**GNA14, G protein subunit alpha 14, Sus scrofa**

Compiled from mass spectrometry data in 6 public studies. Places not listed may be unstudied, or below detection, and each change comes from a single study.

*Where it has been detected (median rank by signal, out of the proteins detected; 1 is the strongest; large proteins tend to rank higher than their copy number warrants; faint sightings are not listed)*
- granulosa cells — no. 1400 of 4300 (1 study)
- lung — no. 2800 of 4600 (1 study)
- lung — no. 4200 of 6100 (1 study)

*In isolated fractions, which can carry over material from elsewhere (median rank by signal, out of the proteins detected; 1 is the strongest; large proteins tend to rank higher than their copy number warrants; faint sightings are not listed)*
- seminal plasma, extracellular vesicles — no. 330 of 1700 (3 studies, 190 to 340)